Leishmania mexicana LMXM_28_2260 – Putative glycosomal membrane protein

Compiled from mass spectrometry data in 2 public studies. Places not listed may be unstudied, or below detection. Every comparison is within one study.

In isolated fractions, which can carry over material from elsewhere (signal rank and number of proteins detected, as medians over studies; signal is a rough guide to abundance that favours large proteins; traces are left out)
* metacyclic promastigotes, flagella (Leishmania amazonensis with Leishmania mexicana with Leishmania infantum)  #1600 of 9100 (1 study)

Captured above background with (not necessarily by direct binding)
* probe 1 pull-down vs DMSO no-probe control, in live Leishmania mexicana promastigotes, streptavidin pull-down after click-chemistry labelling: 3.4× (n=2)
* probe 2 pull-down vs DMSO no-probe control, in live Leishmania mexicana promastigotes, streptavidin pull-down after click-chemistry labelling: 4× (n=2)